Hypsibius exemplaris Cathepsin L (BV898_08786)

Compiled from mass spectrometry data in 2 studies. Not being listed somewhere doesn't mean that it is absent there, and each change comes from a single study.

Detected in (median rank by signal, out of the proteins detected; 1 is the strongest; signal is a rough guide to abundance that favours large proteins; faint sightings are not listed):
• whole body — no. 900 of 2000 (1 study)
• whole organism — no. 1300 of 2700 (1 study)

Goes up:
• whole adult Hypsibius exemplaris tardigrades | 500 Gy gamma irradiation with 18 h recovery vs untreated | 2.2-fold (n=3)